## protein disulfide-isomerase (XP_020922086.1), Sus scrofa

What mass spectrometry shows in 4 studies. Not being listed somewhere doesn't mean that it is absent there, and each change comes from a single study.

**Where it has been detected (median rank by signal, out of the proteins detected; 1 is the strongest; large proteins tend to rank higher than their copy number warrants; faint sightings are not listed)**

• muscle satellite cells; no. 85 of 2700 (1 study)
• maxillary alveolar bone; no. 40 of 430 (1 study)
• mandibular alveolar bone; no. 39 of 400 (1 study)
• skeletal muscle; no. 200 of 1800 (2 studies, 190 to 220)
• skeletal muscle (thigh); no. 240 of 1700 (1 study)
• skeletal muscle (upper arm); no. 240 of 1600 (1 study)
• biceps femoris muscle; no. 220 of 910 (1 study)
• triceps brachii muscle; no. 240 of 950 (1 study)
• heart; no. 360 of 1300 (2 studies, 340 to 390)